== Small molecules in lungs of male C3H/HeN mice kept in room air ==

These are whole lungs from adult male C3H/HeN mice injected with saline and housed in room air, the baseline group in a study of hyperoxic lung injury. Metabolite extracts were run by reversed-phase LC-MS with negative-mode electrospray, and compounds were assigned by accurate mass.

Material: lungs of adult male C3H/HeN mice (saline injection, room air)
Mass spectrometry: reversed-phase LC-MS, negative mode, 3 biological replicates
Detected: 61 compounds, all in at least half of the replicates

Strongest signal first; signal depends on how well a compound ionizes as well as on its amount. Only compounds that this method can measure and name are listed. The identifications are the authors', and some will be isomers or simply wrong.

Linoleic acid; Docosahexaenoic acid; Palmitoleic acid; gamma-Linolenic acid; Myristic acid; Hypoxanthine; Aspartic acid; IMP.
Uric acid; GMP; Citramalic acid; Glutamine; Ribose 5-phosphate; UMP; Adenine; Xanthine.
trans-Aconitic acid; Cysteinesulfinic acid; N-Acetylaspartic acid; Histidine; 3-Phosphoglyceric acid; Uracil; Lysine; CMP.
Phenylalanine; Pantothenic acid; Pyruvic acid; Uridine; Gluconic acid; Serine; Tyrosine; N-Acetylneuraminic acid.
Methionine; Imidazoleacetic acid; Citrulline; ADP-glucose; Aminoadipic acid; UTP; Pyrrole-2-carboxylic acid; Retinoic acid.
S-Adenosylhomocysteine; 5-Hydroxymethyluracil; CDP; Creatinine; Hydroxypyruvic acid; Arachidic acid; N-Acetylasparagine; N-Formylmethionine.
CTP; Orotic acid; N-Acetylmethionine; Proline; 3-(2-Hydroxyphenyl)propanoic acid; Guanine; N-Acetyllysine; cAMP.
Cystine; 5-Hydroxyindoleacetic acid; Diaminopimelic acid; N-Acetylcysteine; Kynurenic acid.

Linoleic acid, docosahexaenoic acid and palmitoleic acid give the strongest signals, followed by gamma-linolenic and myristic acids, then hypoxanthine, aspartate, IMP and uric acid. Because identities rest on mass alone, some names may stand for an isomer; gamma-linolenic acid, for example, has the same formula as the more common alpha-linolenic acid.